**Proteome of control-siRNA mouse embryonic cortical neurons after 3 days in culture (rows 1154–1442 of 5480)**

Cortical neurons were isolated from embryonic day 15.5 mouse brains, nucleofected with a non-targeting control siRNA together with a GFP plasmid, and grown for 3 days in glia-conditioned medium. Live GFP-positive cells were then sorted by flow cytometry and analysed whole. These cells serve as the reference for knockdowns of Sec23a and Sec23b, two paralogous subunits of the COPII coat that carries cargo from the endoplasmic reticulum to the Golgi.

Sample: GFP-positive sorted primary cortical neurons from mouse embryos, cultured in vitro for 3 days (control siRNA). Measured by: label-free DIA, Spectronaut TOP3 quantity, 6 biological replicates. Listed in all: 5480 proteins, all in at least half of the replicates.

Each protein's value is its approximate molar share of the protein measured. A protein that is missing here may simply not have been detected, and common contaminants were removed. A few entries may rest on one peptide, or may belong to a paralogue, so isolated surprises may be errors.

1154. Mesd LRP chaperone MESD — 0.016%
1155. Polr2b DNA-directed RNA polymerase II subunit RPB2 — 0.016%
1156. Zc3h4 Zinc finger CCCH domain-containing protein 4 — 0.016%
1157. Sf3b5 Splicing factor 3B subunit 5 — 0.016%
1158. Ppp1r7 Protein phosphatase 1 regulatory subunit 7 — 0.016%
1159. Vps52 Vacuolar protein sorting-associated protein 52 homolog — 0.016%
1160. Brox BRO1 domain-containing protein BROX — 0.016%
1161. Nif3l1 NIF3-like protein 1 — 0.016%
1162. Tnpo1 Transportin-1 — 0.016%
1163. Actr3 Actin-related protein 3 — 0.016%
1164. Pfdn1 Prefoldin subunit 1 — 0.016%
1165. Bles03 UPF0696 protein C11orf68 homolog — 0.016%
1166. Plaa Phospholipase A-2-activating protein — 0.016%
1167. Rab14 Ras-related protein Rab-14 — 0.016%
1168. Vti1b Vesicle transport through interaction with t-SNAREs homolog 1B — 0.016%
1169. Ube3a Ubiquitin-protein ligase E3A — 0.016%
1170. Cat Catalase — 0.016%
1171. Atg3 Ubiquitin-like-conjugating enzyme ATG3 — 0.016%
1172. Atp5mk ATP synthase F(0) complex subunit k, mitochondrial — 0.015%
1173. Alyref THO complex subunit 4 — 0.015%
1174. Slain2 SLAIN motif-containing protein 2 — 0.015%
1175. Mcm6 DNA replication licensing factor MCM6 — 0.015%
1176. Atp6v1f V-type proton ATPase subunit F — 0.015%
1177. Tsn Translin — 0.015%
1178. Rbm17 Splicing factor 45 — 0.015%
1179. Bcl2l13 Bcl-2-like protein 13 — 0.015%
1180. Trp53i11 Tumor protein p53-inducible protein 11 — 0.015%
1181. Czib CXXC motif containing zinc binding protein — 0.015%
1182. Prpf6 Pre-mRNA-processing factor 6 — 0.015%
1183. Tcf4 Transcription factor 4 — 0.015%
1184. Ppil4 Peptidyl-prolyl cis-trans isomerase-like 4 — 0.015%
1185. Ddx19a ATP-dependent RNA helicase DDX19A — 0.015%
1186. Lonp1 Lon protease homolog, mitochondrial — 0.015%
1187. Fxr1 RNA-binding protein FXR1 — 0.015%
1188. Rlbp1 Retinaldehyde-binding protein 1 — 0.015%
1189. Inpp5f Phosphatidylinositide phosphatase SAC2 — 0.015%
1190. Mtrex Exosome RNA helicase MTR4 — 0.015%
1191. Mrm3 rRNA methyltransferase 3, mitochondrial — 0.015%
1192. Pla2g15 Lysosomal phospholipase A and acyltransferase — 0.015%
1193. Ccdc12 Coiled-coil domain-containing protein 12 — 0.015%
1194. Smc4 Structural maintenance of chromosomes protein 4 — 0.015%
1195. Fmr1 Fragile X messenger ribonucleoprotein 1 — 0.015%
1196. Astn1 Astrotactin-1 — 0.015%
1197. Dlgap4 Disks large-associated protein 4 — 0.015%
1198. Txndc9 Thioredoxin domain-containing protein 9 — 0.015%
1199. Rdx Radixin — 0.015%
1200. Ctbp1 C-terminal-binding protein 1 — 0.015%
1201. Cops5 COP9 signalosome complex subunit 5 — 0.015%
1202. Abce1 ATP-binding cassette sub-family E member 1 — 0.015%
1203. Ctnna2 Catenin alpha-2 — 0.015%
1204. Pgm2 Phosphopentomutase — 0.015%
1205. Thoc2 THO complex subunit 2 — 0.015%
1206. Lap3 Cytosol aminopeptidase — 0.015%
1207. Nsun2 RNA cytosine C(5)-methyltransferase NSUN2 — 0.015%
1208. Cops3 COP9 signalosome complex subunit 3 — 0.015%
1209. Ptpn11 Tyrosine-protein phosphatase non-receptor type 11 — 0.015%
1210. Smc2 Structural maintenance of chromosomes protein 2 — 0.015%
1211. Smu1 WD40 repeat-containing protein SMU1 — 0.015%
1212. Aldh4a1 Delta-1-pyrroline-5-carboxylate dehydrogenase, mitochondrial — 0.015%
1213. Prkar2a cAMP-dependent protein kinase type II-alpha regulatory subunit — 0.015%
1214. Ndufa7 NADH dehydrogenase [ubiquinone] 1 alpha subcomplex subunit 7 — 0.015%
1215. Ik Protein Red — 0.015%
1216. Emc2 ER membrane protein complex subunit 2 — 0.015%
1217. Qdpr Dihydropteridine reductase — 0.015%
1218. Opa1 Dynamin-like GTPase OPA1, mitochondrial — 0.015%
1219. Srp54 Signal recognition particle subunit SRP54 — 0.015%
1220. Gphn Gephyrin — 0.015%
1221. Fis1 Mitochondrial fission 1 protein — 0.015%
1222. Amph Amphiphysin — 0.015%
1223. Raver1 Ribonucleoprotein PTB-binding 1 — 0.015%
1224. Fbxo30 F-box only protein 30 — 0.015%
1225. Nup93 Nuclear pore complex protein Nup93 — 0.015%
1226. Lgals1 Galectin-1 — 0.015%
1227. Eif3k Eukaryotic translation initiation factor 3 subunit K — 0.015%
1228. Fam107b Protein FAM107B — 0.015%
1229. Fip1l1 Pre-mRNA 3'-end-processing factor FIP1 — 0.015%
1230. Sec31a Protein transport protein Sec31A — 0.015%
1231. Hmgn2 Non-histone chromosomal protein HMG-17 — 0.015%
1232. Mydgf Myeloid-derived growth factor — 0.015%
1233. Atad1 Outer mitochondrial transmembrane helix translocase — 0.015%
1234. Nck2 Cytoplasmic protein NCK2 — 0.015%
1235. Znf638 Zinc finger protein 638 — 0.015%
1236. Wdr77 Methylosome protein WDR77 — 0.015%
1237. Dnm1l Dynamin-1-like protein — 0.015%
1238. Rpl34 Large ribosomal subunit protein eL34 — 0.015%
1239. Adk Adenosine kinase — 0.014%
1240. Rnaseh2b Ribonuclease H2 subunit B — 0.014%
1241. Erc1 ELKS/Rab6-interacting/CAST family member 1 — 0.014%
1242. Coa3 Cytochrome c oxidase assembly factor 3 homolog, mitochondrial — 0.014%
1243. Cope Coatomer subunit epsilon — 0.014%
1244. Bag6 Large proline-rich protein BAG6 — 0.014%
1245. Prrc2a Protein PRRC2A — 0.014%
1246. Ankfy1 Rabankyrin-5 — 0.014%
1247. Srpk2 SRSF protein kinase 2 — 0.014%
1248. Pym1 Partner of Y14 and mago — 0.014%
1249. Srp68 Signal recognition particle subunit SRP68 — 0.014%
1250. Nmral1 NmrA-like family domain-containing protein 1 — 0.014%
1251. Aak1 AP2-associated protein kinase 1 — 0.014%
1252. Myh9 Myosin-9 — 0.014%
1253. Srprb Signal recognition particle receptor subunit beta — 0.014%
1254. Dpysl4 Dihydropyrimidinase-related protein 4 — 0.014%
1255. Ramac RNA guanine-N7 methyltransferase activating subunit — 0.014%
1256. Mtch2 Mitochondrial carrier homolog 2 — 0.014%
1257. Copb2 Coatomer subunit beta' — 0.014%
1258. Gatad2a Transcriptional repressor p66 alpha — 0.014%
1259. Praf2 PRA1 family protein 2 — 0.014%
1260. Abcf1 ATP-binding cassette sub-family F member 1 — 0.014%
1261. Smarcc1 SWI/SNF complex subunit SMARCC1 — 0.014%
1262. Ap3b2 AP-3 complex subunit beta-2 — 0.014%
1263. Dpp3 Dipeptidyl peptidase 3 — 0.014%
1264. Tmed9 Transmembrane emp24 domain-containing protein 9 — 0.014%
1265. Rnps1 RNA-binding protein with serine-rich domain 1 — 0.014%
1266. Xrcc6 X-ray repair cross-complementing protein 6 — 0.014%
1267. Eif2s3x Eukaryotic translation initiation factor 2 subunit 3, X-linked — 0.014%
1268. Ptgr1 Prostaglandin reductase 1 — 0.014%
1269. Fads1 Acyl-CoA (8-3)-desaturase — 0.014%
1270. Tubb4a Tubulin beta-4A chain — 0.014%
1271. Gtf2f1 General transcription factor IIF subunit 1 — 0.014%
1272. Traf6 TNF receptor-associated factor 6 — 0.014%
1273. Gsk3b Glycogen synthase kinase-3 beta — 0.014%
1274. Cul5 Cullin-5 — 0.014%
1275. Lsm7 U6 snRNA-associated Sm-like protein LSm7 — 0.014%
1276. Magoh Protein mago nashi homolog — 0.014%
1277. Slc25a12 Electrogenic aspartate/glutamate antiporter SLC25A12, mitochondrial — 0.014%
1278. Paf1 RNA polymerase II-associated factor 1 homolog — 0.014%
1279. Rab11b Ras-related protein Rab-11B — 0.014%
1280. Eci1 Enoyl-CoA delta isomerase 1, mitochondrial — 0.014%
1281. Msi2 RNA-binding protein Musashi homolog 2 — 0.014%
1282. Osbp Oxysterol-binding protein 1 — 0.014%
1283. Clpp ATP-dependent Clp protease proteolytic subunit, mitochondrial — 0.014%
1284. Ubxn7 UBX domain-containing protein 7 — 0.014%
1285. Nrdc Nardilysin — 0.014%
1286. Zbtb18 Zinc finger and BTB domain-containing protein 18 — 0.014%
1287. Samm50 Sorting and assembly machinery component 50 homolog — 0.014%
1288. Elp1 Elongator complex protein 1 — 0.014%
1289. Ttc1 Tetratricopeptide repeat protein 1 — 0.014%
1290. Dynll1 Dynein light chain 1, cytoplasmic — 0.014%
1291. Usp28 Ubiquitin carboxyl-terminal hydrolase 28 — 0.014%
1292. Hint2 Adenosine 5'-monophosphoramidase HINT2 — 0.014%
1293. Csnk1e Casein kinase I isoform epsilon — 0.014%
1294. Pds5b Sister chromatid cohesion protein PDS5 homolog B — 0.014%
1295. Rbbp7 Histone-binding protein RBBP7 — 0.014%
1296. Prmt5 Protein arginine N-methyltransferase 5 — 0.014%
1297. Snrpc U1 small nuclear ribonucleoprotein C — 0.014%
1298. Ubl4a Ubiquitin-like protein 4A — 0.014%
1299. Bcl11a BCL11 transcription factor A — 0.014%
1300. Stat1 Signal transducer and activator of transcription 1 — 0.013%
1301. Mis12 Protein MIS12 homolog — 0.013%
1302. Psme3 Proteasome activator complex subunit 3 — 0.013%
1303. Oxa1l Mitochondrial inner membrane protein OXA1L — 0.013%
1304. Arhgef7 Rho guanine nucleotide exchange factor 7 — 0.013%
1305. Uba3 NEDD8-activating enzyme E1 catalytic subunit — 0.013%
1306. Rbm22 Pre-mRNA-splicing factor RBM22 — 0.013%
1307. Gsr Glutathione reductase, mitochondrial — 0.013%
1308. Lman2 Vesicular integral-membrane protein VIP36 — 0.013%
1309. Naxe NAD(P)H-hydrate epimerase — 0.013%
1310. Stau1 Double-stranded RNA-binding protein Staufen homolog 1 — 0.013%
1311. Tfam Transcription factor A, mitochondrial — 0.013%
1312. Tial1 Nucleolysin TIAR — 0.013%
1313. Rtf1 RNA polymerase-associated protein RTF1 homolog — 0.013%
1314. Pcmt1 Protein-L-isoaspartate(D-aspartate) O-methyltransferase — 0.013%
1315. Cnot3 CCR4-NOT transcription complex subunit 3 — 0.013%
1316. Zyx Zyxin — 0.013%
1317. Edc4 Enhancer of mRNA-decapping protein 4 — 0.013%
1318. Eef1e1 Eukaryotic translation elongation factor 1 epsilon-1 — 0.013%
1319. Uggt1 UDP-glucose:glycoprotein glucosyltransferase 1 — 0.013%
1320. Rac1 Ras-related C3 botulinum toxin substrate 1 — 0.013%
1321. Cnbp CCHC-type zinc finger nucleic acid binding protein — 0.013%
1322. Dcakd Dephospho-CoA kinase domain-containing protein — 0.013%
1323. Carm1 Histone-arginine methyltransferase CARM1 — 0.013%
1324. Dhrs1 Dehydrogenase/reductase SDR family member 1 — 0.013%
1325. Lnpk Endoplasmic reticulum junction formation protein lunapark — 0.013%
1326. Septin2 Septin-2 — 0.013%
1327. Chmp2a Charged multivesicular body protein 2a — 0.013%
1328. Cops8 COP9 signalosome complex subunit 8 — 0.013%
1329. Anxa2 Annexin A2 — 0.013%
1330. Pmpcb Mitochondrial-processing peptidase subunit beta — 0.013%
1331. Rrp9 U3 small nucleolar RNA-interacting protein 2 — 0.013%
1332. Ppp3ca Protein phosphatase 3 catalytic subunit alpha — 0.013%
1333. Irgq Immunity-related GTPase family Q protein — 0.013%
1334. Tmed10 Transmembrane emp24 domain-containing protein 10 — 0.013%
1335. Prpf4 U4/U6 small nuclear ribonucleoprotein Prp4 — 0.013%
1336. Hgs Hepatocyte growth factor-regulated tyrosine kinase substrate — 0.013%
1337. Atxn7l3b Ataxin-7-like protein 3B — 0.013%
1338. Lypla2 Acyl-protein thioesterase 2 — 0.013%
1339. Alg2 Alpha-1,3/1,6-mannosyltransferase ALG2 — 0.013%
1340. Tmem35a Novel acetylcholine receptor chaperone — 0.013%
1341. Faf1 FAS-associated factor 1 — 0.013%
1342. Ppp6r3 Serine/threonine-protein phosphatase 6 regulatory subunit 3 — 0.013%
1343. Pgrmc2 Membrane-associated progesterone receptor component 2 — 0.013%
1344. Vav2 Guanine nucleotide exchange factor VAV2 — 0.013%
1345. Polb DNA polymerase beta — 0.013%
1346. Lrrfip2 Leucine-rich repeat flightless-interacting protein 2 — 0.013%
1347. Wdr5 WD repeat-containing protein 5 — 0.013%
1348. Asah1 Acid ceramidase — 0.013%
1349. Atad3a ATPase family AAA domain-containing protein 3A — 0.013%
1350. Ap3s1 AP-3 complex subunit sigma-1 — 0.013%
1351. Copb1 Coatomer subunit beta — 0.013%
1352. Cdc16 Cell division cycle protein 16 homolog — 0.013%
1353. Hibadh 3-hydroxyisobutyrate dehydrogenase, mitochondrial — 0.013%
1354. Fkbp5 Peptidyl-prolyl cis-trans isomerase FKBP5 — 0.013%
1355. Huwe1 E3 ubiquitin-protein ligase HUWE1 — 0.013%
1356. Lsm5 U6 snRNA-associated Sm-like protein LSm5 — 0.013%
1357. Akap8 A-kinase anchor protein 8 — 0.013%
1358. Tra2a Transformer-2 protein homolog alpha — 0.013%
1359. Cpsf4 Cleavage and polyadenylation specificity factor subunit 4 — 0.013%
1360. Actn4 Alpha-actinin-4 — 0.013%
1361. Nxf1 Nuclear RNA export factor 1 — 0.013%
1362. Map1lc3b Microtubule-associated protein 1 light chain 3 beta — 0.013%
1363. Nfu1 NFU1 iron-sulfur cluster scaffold homolog, mitochondrial — 0.013%
1364. Cdkn2aip CDKN2A-interacting protein — 0.013%
1365. Zmym4 Zinc finger MYM-type protein 4 — 0.013%
1366. Cstf3 Cleavage stimulation factor subunit 3 — 0.013%
1367. Spr Sepiapterin reductase — 0.013%
1368. Rbx1 E3 ubiquitin-protein ligase RBX1 — 0.013%
1369. Abracl Costars family protein ABRACL — 0.013%
1370. Ythdf1 YTH domain-containing family protein 1 — 0.013%
1371. Txndc5 Thioredoxin domain-containing protein 5 — 0.013%
1372. Synrg Synergin gamma — 0.013%
1373. Gpd1l Glycerol-3-phosphate dehydrogenase 1-like protein — 0.013%
1374. Prkrip1 PRKR-interacting protein 1 — 0.013%
1375. Gpsm1 G-protein-signaling modulator 1 — 0.013%
1376. Ppp2r5e Serine/threonine-protein phosphatase 2A 56 kDa regulatory subunit epsilon isoform — 0.013%
1377. Acadm Medium-chain specific acyl-CoA dehydrogenase, mitochondrial — 0.013%
1378. Bacc1 BPTF-associated chromatin complex component 1 — 0.013%
1379. Tomm40 Mitochondrial import receptor subunit TOM40 homolog — 0.013%
1380. Pde12 2',5'-phosphodiesterase 12 — 0.013%
1381. Mrps22 Small ribosomal subunit protein mS22 — 0.013%
1382. Lamtor4 Ragulator complex protein LAMTOR4 — 0.013%
1383. Cdk1 Cyclin-dependent kinase 1 — 0.013%
1384. Sorbs2 Sorbin and SH3 domain-containing protein 2 — 0.013%
1385. Sf3a2 Splicing factor 3A subunit 2 — 0.013%
1386. Git1 ARF GTPase-activating protein GIT1 — 0.013%
1387. Palmd Palmdelphin — 0.013%
1388. Sod2 Superoxide dismutase [Mn], mitochondrial — 0.013%
1389. Trmt2a tRNA (uracil-5-)-methyltransferase homolog A — 0.013%
1390. Actl6a Actin-like protein 6A — 0.013%
1391. RTRAF RNA transcription, translation and transport factor protein — 0.013%
1392. Pitrm1 Presequence protease, mitochondrial — 0.013%
1393. Scfd1 Sec1 family domain-containing protein 1 — 0.013%
1394. Hsd17b12 Very-long-chain 3-oxoacyl-CoA reductase — 0.013%
1395. Msh6 DNA mismatch repair protein Msh6 — 0.012%
1396. Tagln2 Transgelin-2 — 0.012%
1397. Polr2c DNA-directed RNA polymerase II subunit RPB3 — 0.012%
1398. Dnmt1 DNA (cytosine-5)-methyltransferase 1 — 0.012%
1399. Sart1 U4/U6.U5 tri-snRNP-associated protein 1 — 0.012%
1400. Frg1 Protein FRG1 — 0.012%
1401. Ctps1 CTP synthase 1 — 0.012%
1402. Eif4g3 Eukaryotic translation initiation factor 4 gamma 3 — 0.012%
1403. Pom121 Nuclear envelope pore membrane protein POM 121 — 0.012%
1404. Mlec Malectin — 0.012%
1405. Nae1 NEDD8-activating enzyme E1 regulatory subunit — 0.012%
1406. Arpc4 Actin-related protein 2/3 complex subunit 4 — 0.012%
1407. Rpa1 Replication protein A 70 kDa DNA-binding subunit — 0.012%
1408. Snx1 Sorting nexin-1 — 0.012%
1409. Nsdhl Sterol-4-alpha-carboxylate 3-dehydrogenase, decarboxylating — 0.012%
1410. Lgalsl Galectin-related protein — 0.012%
1411. Ttll12 Tubulin--tyrosine ligase-like protein 12 — 0.012%
1412. Psmb3 Proteasome subunit beta type-3 — 0.012%
1413. Capn2 Calpain-2 catalytic subunit — 0.012%
1414. Ufc1 Ubiquitin-fold modifier-conjugating enzyme 1 — 0.012%
1415. Mtch1 Mitochondrial carrier homolog 1 — 0.012%
1416. Vbp1 Prefoldin subunit 3 — 0.012%
1417. Gng5 Guanine nucleotide-binding protein G(I)/G(S)/G(O) subunit gamma-5 — 0.012%
1418. Sec23ip SEC23-interacting protein — 0.012%
1419. Sec23a Protein transport protein Sec23A — 0.012%
1420. Nsf Vesicle-fusing ATPase — 0.012%
1421. Arl8b ADP-ribosylation factor-like protein 8B — 0.012%
1422. Fam136a Protein FAM136A — 0.012%
1423. Pdhx Pyruvate dehydrogenase protein X component, mitochondrial — 0.012%
1424. Dnajc2 DnaJ homolog subfamily C member 2 — 0.012%
1425. Ppil1 Peptidyl-prolyl cis-trans isomerase-like 1 — 0.012%
1426. Rabgap1 Rab GTPase-activating protein 1 — 0.012%
1427. Zmat2 Zinc finger matrin-type protein 2 — 0.012%
1428. Nomo1 BOS complex subunit NOMO1 — 0.012%
1429. Ubl5 Ubiquitin-like protein 5 — 0.012%
1430. Elp2 Elongator complex protein 2 — 0.012%
1431. Drg1 Developmentally-regulated GTP-binding protein 1 — 0.012%
1432. Cracd Capping protein-inhibiting regulator of actin dynamics — 0.012%
1433. Vcl Vinculin — 0.012%
1434. Ak3 GTP:AMP phosphotransferase AK3, mitochondrial — 0.012%
1435. Larp4b La-related protein 4B — 0.012%
1436. Manf Mesencephalic astrocyte-derived neurotrophic factor — 0.012%
1437. Lancl1 Glutathione S-transferase LANCL1 — 0.012%
1438. Macf1 Microtubule-actin cross-linking factor 1, isoforms 1/2/3/4 — 0.012%
1439. Map4k4 Mitogen-activated protein kinase kinase kinase kinase 4 — 0.012%
1440. Wiz Protein Wiz — 0.012%
1441. Eea1 Early endosome antigen 1 — 0.012%
1442. Lss Lanosterol synthase — 0.012%